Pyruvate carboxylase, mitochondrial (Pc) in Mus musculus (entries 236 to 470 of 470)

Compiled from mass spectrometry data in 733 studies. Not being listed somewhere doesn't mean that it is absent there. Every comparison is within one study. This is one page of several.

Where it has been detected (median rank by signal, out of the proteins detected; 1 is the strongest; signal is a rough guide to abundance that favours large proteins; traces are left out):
• AML12 cells | rank 2300 of 5600 (2 studies, 2000 to 2500)
• cardiac outflow tract | rank 2400 of 6200 (1 study)
• forearm bone | rank 2400 of 6400 (1 study)
• hippocampal graft (Homo sapiens with Mus musculus) | rank 2800 of 7600 (1 study)
• IMG microglial cells | rank 2800 of 7700 (2 studies, 2000 to 3600)
• LLC cells | rank 2400 of 5500 (1 study)
• jejunum | rank 2400 of 5400 (3 studies, 790 to 3000)
• femur | rank 2600 of 6200 (1 study)
• primary myoblasts | rank 2500 of 6000 (1 study)
• tenocytes | rank 2600 of 6200 (1 study)
• gastruloids | rank 2400 of 5000 (1 study)
• B16 cells | rank 2600 of 5600 (1 study)
• small cell lung cancer cells | rank 2600 of 5700 (1 study)
• mast cells | rank 2800 of 6600 (1 study)
• T cells | rank 2800 of 6100 (3 studies, 1600 to 4000)
• neocortex | rank 2600 of 5100 (1 study)
• kidney medullary cells | rank 2300 of 4200 (1 study)
• naive CD4+ T cells | rank 2500 of 4500 (1 study)
• J774A.1 cells | rank 2900 of 5900 (1 study)
• Paneth cells (Mus musculus with Salmonella enterica) | rank 2600 of 4600 (1 study)
• Paneth cells | rank 2700 of 4600 (1 study)
• fetal liver HSPCs | rank 2400 of 3800 (1 study)
• alveolar macrophages | rank 2500 of 4000 (1 study)
• calvaria | rank 2700 of 4600 (1 study)
• preCFU-E bone marrow progenitors | rank 2700 of 4400 (1 study)
• cultured microglia | rank 3500 of 7000 (1 study)
• iKras PDAC cells | rank 3000 of 5100 (1 study)
• immortalized bone marrow-derived macrophages | rank 3000 of 5100 (3 studies, 2800 to 3200)
• RAW264.7 cells | rank 3100 of 5300 (3 studies, 2900 to 3100)
• preMegE bone marrow progenitors | rank 2800 of 4200 (1 study)
• CD4+ T cells | rank 3700 of 7100 (6 studies, 920 to 4500)
• blood myeloid cells | rank 3400 of 6000 (1 study)
• Hepa 1-6 cells | rank 4100 of 7800 (1 study)
• spinal cord macrophages | rank 4400 of 8400 (1 study)
• peritoneal macrophages | rank 4100 of 6800 (1 study)
• activated B cells | rank 4500 of 7800 (2 studies, 4400 to 4600)
• splenic red pulp macrophages | rank 4100 of 6400 (1 study)
• pancreatic cancer cells | rank 4400 of 7100 (1 study)
• bone marrow inflammatory monocytes | rank 4300 of 6700 (1 study)
• pluripotent stem cells | rank 4600 of 7000 (1 study)
• blood progenitor cells | rank 5500 of 8300 (1 study)

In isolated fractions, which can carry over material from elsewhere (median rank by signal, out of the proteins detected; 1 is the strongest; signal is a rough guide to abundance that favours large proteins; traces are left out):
• brown adipocytes, mitochondria | rank 8 of 3200 (1 study)
• kidney, extracted fraction | rank 8 of 2300 (1 study)
• kidney, mitochondria | rank 10 of 1600 (1 study)
• primary hepatocytes, insoluble fraction | rank 16 of 2200 (1 study)
• liver, mitochondria | rank 14 of 1600 (7 studies, 8 to 75)
• brown adipose tissue, mitochondria | rank 14 of 1100 (6 studies, 8 to 27)
• liver, cytoplasm | rank 37 of 6600 (1 study)
• 3T3-L1 adipocytes, lipid droplets | rank 3 of 34 (1 study)
• kidney tubular epithelial cells, mitochondria | rank 21 of 1400 (1 study)
• liver, nuclear extract | rank 51 of 6500 (1 study)
• liver, membranes | rank 57 of 3500 (1 study)
• kidney, nuclear extract | rank 130 of 7200 (1 study)
• cerebral cortex, synaptoneurosomes | rank 120 of 5500 (2 studies, 100 to 130)
• kidney, integral membranes | rank 81 of 1700 (1 study)
• skeletal muscle, integral membranes | rank 79 of 1100 (1 study)
• gonadal white adipocytes, culture medium | rank 200 of 6900 (1 study)
• brain, mitochondria | rank 120 of 2400 (3 studies, 77 to 210)
• liver, extracellular vesicles | rank 98 of 1400 (1 study)
• skeletal muscle, mitochondria | rank 85 of 1000 (1 study)
• gastrocnemius muscle, soluble fraction | rank 180 of 4300 (1 study)
• cerebral cortex, synaptic membranes | rank 93 of 1100 (1 study)
• brain, membranes | rank 180 of 3900 (3 studies, 140 to 360)
• hippocampus, FACS-sorted mossy fiber synaptosomes | rank 140 of 2400 (1 study)
• liver, post-nuclear supernatant | rank 180 of 3800 (1 study)
• lung, integral membranes | rank 140 of 2200 (1 study)
• striatum, synaptic mitochondria | rank 98 of 1000 (1 study)
• synaptosomes | rank 160 of 2300 (2 studies, 140 to 190)
• heart left ventricle, soluble fraction | rank 210 of 3800 (1 study)
• urinary bladder, integral membranes | rank 150 of 1800 (1 study)
• hepatic stellate cells, membranes | rank 220 of 3900 (1 study)
• skeletal muscle, cytosol | rank 150 of 1500 (1 study)
• inferior colliculus, synaptosome-enriched P2 fraction | rank 260 of 4700 (1 study)
• brain, synaptic vesicles | rank 220 of 3100 (1 study)
• forebrain, integral membranes | rank 180 of 1900 (1 study)
• cerebral cortex, synaptosomes | rank 330 of 6400 (2 studies, 170 to 500)
• liver, nucleus | rank 230 of 2800 (1 study)
• brain, synaptoneurosomes | rank 290 of 4300 (1 study)
• lung, soluble fraction | rank 210 of 1900 (1 study)
• lung, extracellular vesicles | rank 310 of 3600 (1 study)
• adipocytes, extracellular vesicles | rank 220 of 1800 (1 study)
• heart, membranes | rank 370 of 4900 (1 study)
• lung, nuclear extract | rank 480 of 7400 (1 study)
• mesothelial cells, membranes | rank 440 of 6000 (1 study)
• prefrontal cortex, synaptic membranes | rank 320 of 3100 (1 study)
• striatum synaptosomes, synaptosomes | rank 300 of 2500 (1 study)
• heart, mitochondria | rank 260 of 1500 (6 studies, 170 to 510)
• hippocampus, synaptosomes | rank 420 of 3900 (6 studies, 160 to 500)
• hepatocytes, culture medium | rank 250 of 1400 (1 study)
• hippocampus, P2 membrane fraction | rank 360 of 2900 (1 study)
• heart, decellularized extracellular matrix | rank 350 of 2600 (1 study)
• striatum, synaptosomes | rank 620 of 7800 (1 study)
• cerebellum, synaptic membranes | rank 400 of 3000 (1 study)
• striatum, synaptic membranes | rank 400 of 2700 (2 studies, 280 to 520)
• retina, membranes | rank 510 of 4200 (1 study)
• hippocampus, synaptic membranes | rank 450 of 2900 (1 study)
• spinal cord, insoluble fraction | rank 510 of 3800 (1 study)
• lung, insoluble fraction | rank 400 of 2000 (1 study)
• primary hepatocytes, culture medium | rank 500 of 2900 (1 study)
• brain, synaptosomes | rank 470 of 1800 (1 study)
• cerebral cortex, synaptic fraction | rank 470 of 1700 (1 study)
• skeletal muscle, soluble fraction | rank 680 of 3100 (1 study)
• brain, extracellular vesicles | rank 590 of 2100 (1 study)
• mesothelial cells, cytosol | rank 720 of 2600 (1 study)
• frontal cortex, synaptosomes | rank 820 of 3100 (1 study)
• brain, nucleus | rank 810 of 3100 (1 study)
• cortical neuron soma, soma | rank 1200 of 5800 (1 study)
• brain and spinal cord, myelin | rank 1000 of 4400 (1 study)
• hippocampus, cytosol | rank 1400 of 7800 (1 study)
• GT1-7 cells, mitochondria | rank 960 of 3400 (1 study)
• small intestinal epithelial cells, membranes | rank 1400 of 6400 (1 study)
• cerebral cortex, cytosol | rank 1600 of 8200 (1 study)
• embryonic fibroblasts, membranes | rank 1100 of 3700 (1 study)
• bone marrow, membranes | rank 2100 of 8900 (1 study)
• embryonic stem cells, chromatin | rank 2100 of 7900 (1 study)

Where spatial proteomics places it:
• mitochondrion | cortical neurons, E14TG2a cells

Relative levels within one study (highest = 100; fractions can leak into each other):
• liver 100, kidney 93, lung 53, telencephalon 44, down to spleen 34
• kidney 100, lung 21, thymus 1, spleen 1
• tendon 100, muscle-tendon junction 14, skeletal muscle 12
• microglia 100, BV-2 cells 57, cultured microglia 26
• kidney 100, liver 87, brain 22
• gonadal adipose tissue 100, subcutaneous white adipose tissue 71, liver 65, kidney 62, down to small intestine 2
• sciatic nerve 100, dorsal spinal cord 83, dorsal root ganglion 63, paw skin 27
• fractions of 4T1 cells: blebbisomes 100, 2800 g pellet 4, motile vesicles 3, large extracellular vesicles 2

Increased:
• LPS + IL-4 stimulation vs naive, in primary B cells from mouse lymph nodes, activated in culture: 3× (n=3)
• LPS and IL-4 (24 h) vs naive, in CD19+ B cells sorted from lymph nodes of adult C57BL/6 mice: 2.3× (n=3)
• anti-CD40 (40 h) vs naive, in B cells purified from lymph nodes of adult C57BL/6 mice: 1.5× (n=3)
• anti-CD40 + IL-4 (40 h) vs naive, in B cells purified from lymph nodes of adult C57BL/6 mice: 3.8× (n=3)
• anti-IgM + anti-CD40 + IL-4 (40 h) vs naive, in B cells purified from lymph nodes of adult C57BL/6 mice: 3.4× (n=3)
• anti-IgM + IL-4 (40 h) vs naive, in B cells purified from lymph nodes of adult C57BL/6 mice: 4.2× (n=3)
• quizartinib (24 h) vs untreated, in mouse Ba/F3 cells expressing FLT3-ITD with the insertion in the juxtamembrane domain: 1.5× (n=4)
• 4 weeks vs 1 week of age, in brain of C57BL/6J mice: 2.1× (n=9)
• unstable plaque vs healthy plaque-free artery, in carotid artery and aortic vessel segments of ApoE-/- C57BL/6J mice on a high-fat diet after tandem stenosis surgery: 2.1× (n=8)
• Foxk1 knockout vs wild type, CD3/CD28 stimulation for 24 h, in CD8+ T cells from wild-type mice: 1.5× (n=4)
• germ-free vs conventional microbiota, in cecum of adult female C57BL/6J mice: 1.6× (n=7)
• Beng50 vs untreated, wild-type cells, in cultured mouse cells with wild-type ZNG1: 5.1× (n=4)
• ZNG1 mutant vs wild type, both with Beng50, in cultured mouse cells with mutant ZNG1 vs cultured mouse cells with wild-type ZNG1: 2.7× (n=4)
• CYLD-deficient vs wild-type, day 3 of reprogramming, in mouse embryonic fibroblasts and early iPSC colonies during reprogramming with Yamanaka factors: 3× (n=3)
• CYLD-deficient vs wild-type, day 4 of reprogramming, in mouse embryonic fibroblasts and early iPSC colonies during reprogramming with Yamanaka factors: 3.2× (n=3)
• 2iL to serum/LIF for 1 day vs 2iL, in mouse E14Tg2a embryonic stem cells: 1.6× (n=3)
• Polrmt knockout vs control, in Percoll-purified mitochondria from hearts of mice: 1.6× (n=9)
• LPS (24 h) vs untreated, in wild type cells, in immortalized adult-derived mouse microglial (IMG) cells: 1.5× (n=3)
• differentiated enterocyte-like state (Wnt inhibition with IWP-2) vs crypt-like state (Wnt stimulation with CHIR99021), in mini-gut organoids grown from mouse Lgr5+ intestinal stem cells in Matrigel: 2.1× (n=3)
• differentiated (Wnt inhibition, IWP-2) vs crypt-like (Wnt stimulation, CHIR99021), in mini-gut organoids grown in Matrigel from mouse Lgr5+ intestinal stem cells: 2.1× (n=3)
• 4 weeks vs 1 week of age, in kidney of C57BL/6J mice: 1.6× (n=10)
• Western diet with sugar water vs low-fat control diet, in liver of adult male B6129SF1/J mice: 2.6× (n=10)
• lanifibranor (30 mg/kg, 21 days) vs vehicle, in liver of female Lal-/- (lysosomal acid lipase-deficient) mice: 1.8× (n=4)
• osmotic stress (sucrose 450 mosm/L, 24 h) vs control medium, both mock transfected, in mouse embryonic fibroblast (MEF) cells: 3.7× (n=5)
• osmotic stress (sucrose 450 mosm/L, 24 h) vs control medium, both Bpgm knockdown, in mouse embryonic fibroblast (MEF) cells: 3.2× (n=5)
• Ndufs4 knockout vs non-targeting control, in allograft tumors of mouse melanoma cells grown in C57BL/6 mice: 1.7× (n=4)
• E15.5 vs E14, in neocortex lysate of CD-1 mice: 1.5× (n=3)
• Mettl9 knockout vs wild type, in neural stem cells differentiated in culture from mouse E14 embryonic stem cells: 1.6× (n=3)
• overfeeding-induced obesity vs ad libitum obesity, in conditioned medium from ex vivo cultured perigonadal adipose tissue of adult male C57BL/6J mice: 2.5× (n=5)
• 24 h 2D culture of primary hepatocytes vs whole liver, in primary hepatocytes isolated from liver of adult male C57BL/6NTac mice and 2D-cultured vs liver of adult male C57BL/6NTac mice: 3.7× (n=8)
• Mfn2 knockout vs control, at 8 weeks, in YFP-high sorted Purkinje neurons of mice: 1.8× (n=3)
• cligosiban vs vehicle gel, both with imiquimod, in back skin of adult mice: 1.8× (n=6)
• zygotene vs leptotene spermatocytes, in sorted male germ cells from mouse testis: 1.8× (n=3)
• cold (5 °C) vs thermoneutral (30 °C), 3 weeks, in subcutaneous white adipose tissue of male C57BL/6J mice: 2.6× (n=5)

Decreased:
• Lactobacillus reuteri lysate vs untreated, day 8 of differentiation, in 3T3-L1 adipocytes differentiated in culture: 2.8× (n=4)
• Eif4a1 knockout vs wild type, in splenic B cells from Cd23-cre mice activated for 24 h on CD40L-expressing feeder cells with IL-4: 2.2× (n=3)
• activated vs naive, in primary B cells from mouse lymph nodes: 2× (n=3)
• blastocyst vs full-grown oocyte, in blastocysts from C57BL/6J female x PWK/PhJ male mice, cultured in vitro from 8-cell embryos vs full-grown oocytes of C57BL/6J female mice: 2.3× (n=2)
• high-fat diet vs normal chow diet, in interscapular brown adipose tissue of mice: 1.5× (n=4)
• 12 weeks high-fat diet vs chow diet, in wild type, in brown adipose tissue of mice: 1.4× (n=4)
• sorafenib vs DMSO, in C2C12 mouse myotubes: 1.9× (n=3)
• Dot1l knockout vs wild type, in mouse CD8 T cells activated and expanded in culture for 8 days: 1.5× (n=4)
• SGC-0946 vs DMSO, in mouse CD8 T cells activated and expanded in culture for 8 days: 1.7× (n=4)
• DSS-induced colitis vs healthy control, in colon of adult C57BL/6 mice: 2× (n=2)
• Citrobacter rodentium infection (14 days) vs uninfected, in Dhps floxed mice, in isolated colonic epithelial cells of mice: 2× (n=4)
• wild-type C. rodentium-attached cells (6 dpi) vs uninfected, in EpCAM+ colonic epithelial cells sorted from distal colon of C57BL/6 mice: 1.6× (n=3)
• CRM12 C. rodentium-attached cells (6 dpi) vs uninfected, in EpCAM+ colonic epithelial cells sorted from distal colon of C57BL/6 mice: 1.5× (n=3)
• Usp30 knockout vs wild type, IL-2 maintained, in in vitro activated cytotoxic T lymphocytes from mouse, maintained in IL-2: 4.5× (n=4)
• Usp30 knockout vs wild type, both restimulated with anti-CD3 for 4.5 h, in in vitro activated cytotoxic T lymphocytes from mouse, maintained in IL-2: 3.7× (n=4)
• Usp30 knockout vs wild type, both restimulated with anti-CD3 for 4.5 h plus cycloheximide, in in vitro activated cytotoxic T lymphocytes from mouse, maintained in IL-2: 5.1× (n=4)
• 72 h of epiblast-like cell induction vs untreated, in mouse embryonic stem cells (E14TG2a) differentiated towards epiblast-like cells: 1.9× (n=4)
• XO vs XX wild type, in female 1.8 XX mouse embryonic stem cells: 1.6× (n=6)
• 8 weeks high-fat diet vs 8 weeks regular chow, in epididymal visceral white adipose tissue of mice: 2.8× (n=5)
• 4 weeks high-fat diet then 4 weeks chow vs 8 weeks regular chow, in epididymal visceral white adipose tissue of mice: 4.3× (n=5)
• 72 h vs 0 h, in mouse embryonic stem cell-derived gastruloids: 1.5× (n=3)
• 48 h vs 0 h, in mouse embryonic stem cell-derived gastruloids: 1.6× (n=3)
• 120 h vs 0 h, in mouse embryonic stem cell-derived gastruloids: 1.5× (n=3)
• medium from Atg7 knockout adipocytes vs medium from wild type adipocytes, both on high-fat diet, in medium conditioned for 24 h by gonadal white adipose tissue adipocytes from high-fat-diet-fed mice: 2.1× (n=4)
• Rbm20-R636Q homozygous (DCM) vs wild type, both given PBS, in hearts of mice: 1.3× (n=4)
• Rbm20 P635L knock-in vs wild type, in NP-40 soluble fraction of left ventricles of 14-17 week old mice: 1.3× (n=6)
• Rbm20 R636Q knock-in vs wild type, in NP-40 soluble fraction of left ventricles of 14-17 week old mice: 1.4× (n=6)
• high-fat diet-induced obesity vs chow-fed control, in inguinal white adipose tissue of adult male C57BL/6J mice: 1.6× (n=5)
• unilateral ureteral obstruction vs sham operation, in kidney of adult mice: 13× (n=5)
• AML1-ETO-driven vs MLL-AF9-driven leukemia, in leukemia stem cell-enriched GFP+Kit+ bone marrow cells from mice transplanted with LSK cells transduced with an oncogene: quantified only in MLL-AF9 (n=4)
• Slc6a6 (TauT) knockout vs wild type, in Lin-negative leukemia stem cells sorted from spleens of leukemic mice: 3.4× (n=5)
• NRF1 knockout vs control, in liver of adult C57BL/6 mice: 1.6× (n=12)
• 4 weeks vs 1 week of age, in liver of C57BL/6J mice: 1.5× (n=10)
• MARCH1 overexpression vs control vector, in cell-surface proteins captured from mouse M1 myeloid leukemia cells: 1.7× (n=5)
• IgE and IL-4 vs untreated, in cultured primary mouse mast cells: 1.9× (n=4)
• low arginine vs normal arginine medium, both with DMSO, in mouse MBEC4 brain microvascular endothelial cells: 1.6× (n=3)
• valinomycin vs vehicle, in mouse NIH-3T3 fibroblasts: 2.3× (n=3)
• valinomycin with oleic acid vs valinomycin alone, in mouse NIH-3T3 fibroblasts: 2.7× (n=3)
• cycloheximide vs control, in mouse NIH/3T3 fibroblasts: 1.7× (n=4)
• Pkp2 conditional knockout vs control, in right ventricle of mice: 1.5× (n=5)
• spared nerve injury vs sham surgery, 14 days after, in sciatic nerve of 4-week-old male mice: 1.7× (n=6)
• 4 weeks vs 1 week of age, in spleen of C57BL/6J mice: 1.5× (n=10)
• Stat3 S727 mutant vs wild type, in in vitro differentiated Th17 T cells from mouse: 2.4× (n=4)

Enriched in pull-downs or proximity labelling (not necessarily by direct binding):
• cilia-targeted BioID2 vs BioID2 alone, both wild type, in streptavidin pull-downs from biotin-labelled mouse IMCD3 cells: 3× (n=6, technical repeats)
• BIN1 isoform 1-TurboID vs cytosolic TurboID proximity labeling, in streptavidin pull-downs of TurboID-biotinylated proteins from mouse N2a neuroblastoma cells stably expressing TurboID, labelled with 50 µM biotin for 30 min: 2.7× (n=3)
• SSBP1 antibody vs PABPC1 antibody, in antibody-guided proximity-labeling pull-downs from mouse RAW264.7 macrophage cells: 4.7× (n=3)

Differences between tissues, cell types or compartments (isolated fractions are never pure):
• abscess interface vs cortex, 10 days post infection, in Mus musculus: 77× lower (n=2)
• MDVs vs parental mitochondria, PINK1 wild-type, in Mus musculus brain: 7× lower (n=3)
• MDVs vs parental mitochondria, PINK1 knockout, in Mus musculus brain: 4.4× lower (n=3)
• pericentric heterochromatin vs whole nuclei, brain, in Mus musculus brain: 390× lower (n=3)
• brain capillary fraction vs whole brain lysate, in Mus musculus: 2.4× higher (n=4)
• GFP-positive interneurons vs GFP-negative cells, both from sham mice, in Mus musculus: 1.8× lower (n=6)
• GFP-positive interneurons vs GFP-negative cells, both sham, in Mus musculus: 1.9× lower (n=6)
• distal vs proximal colon epithelium, in Mus musculus: 8.3× higher (n=4)
• kidney vs brain, in Mus musculus: 4.4× higher (n=2)
• kidney vs liver, ZT4, in Mus musculus nuclear extract: 2.4× lower (n=3)
• abscess vs cortex, 4 days post infection, in Mus musculus: 6× lower (n=3)
• pericentric heterochromatin vs whole nuclei, liver, in Mus musculus liver: 130× lower (n=3)
• liver vs brain, in Mus musculus: 3.9× higher (n=2)
• lung vs kidney, in Mus musculus: 5.4× lower (n=3)
• lung vs liver, ZT7, in Mus musculus nuclear extract: 6.9× lower (n=3)
• lung vs liver, ZT10, in Mus musculus nuclear extract: 14× lower (n=3)
• podocytes vs endothelial cells, in Mus musculus: 2.2× higher (n=5)
• TIS vs parental cell lysate, in Mus musculus T-cell blasts: 8.5× lower (n=3)
• exosomes vs parental cell lysate, in Mus musculus T-cell blasts: 9.9× lower (n=3)
• TIS vs parental cell lysate, in Mus musculus T-cell blasts: 2.5× lower (n=3)
• exosomes vs parental cell lysate, in Mus musculus T-cell blasts: 8× lower (n=3)
• CD8+ vs CD4+ T-cell blast lysate, in Mus musculus T-cell blasts: 3.5× lower (n=3)
• tendon vs central muscle, in soleus muscle of mice, dissected into parts: 7.8× higher (n=4)
• tendon vs muscle-tendon junction, in soleus muscle of mice, dissected into parts: 6.3× higher (n=4)

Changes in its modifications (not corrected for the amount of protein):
• S142 phosphorylation (Q05920): dexamethasone vs untreated, both insulin-stimulated, in mouse 3T3-L1 adipocytes differentiated in culture: 2.6× lower (n=4)
• S142 phosphorylation (Q05920): dexamethasone vs untreated, both unstimulated, in mouse 3T3-L1 adipocytes differentiated in culture: 4.4× lower (n=4)
• S21 phosphorylation (Q05920): TNF vs untreated, both unstimulated, in mouse 3T3-L1 adipocytes differentiated in culture: 2.8× lower (n=4)
• S293 phosphorylation (Q05920): TNF vs untreated, both insulin-stimulated, in mouse 3T3-L1 adipocytes differentiated in culture: 1.7× lower (n=4)
• S293 phosphorylation (Q05920): TNF vs untreated, both unstimulated, in mouse 3T3-L1 adipocytes differentiated in culture: 2.2× lower (n=4)
• S386 phosphorylation (Q05920): TNF vs untreated, both insulin-stimulated, in mouse 3T3-L1 adipocytes differentiated in culture: 1.8× lower (n=4)
• S386 phosphorylation (Q05920): TNF vs untreated, both unstimulated, in mouse 3T3-L1 adipocytes differentiated in culture: 2.1× lower (n=4)